**SERPINA10 Serpin family A member 10, Gallus gallus**

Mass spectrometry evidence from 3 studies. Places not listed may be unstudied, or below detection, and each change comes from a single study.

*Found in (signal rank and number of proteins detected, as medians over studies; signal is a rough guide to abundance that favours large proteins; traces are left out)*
- blood plasma: no. 130 of 410 (2 studies, 110 to 150)

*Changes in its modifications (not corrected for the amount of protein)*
- S398 phosphorylation (F1NPN3): diapause (cold storage at 16 °C for about a week) vs fresh — chicken embryos (blastoderm) — 1.4-fold higher (n=3)
- S398 phosphorylation (F1NPN3): 4 h incubation at 37.8 °C vs diapause — chicken embryos (blastoderm) — 1.4-fold lower (n=3)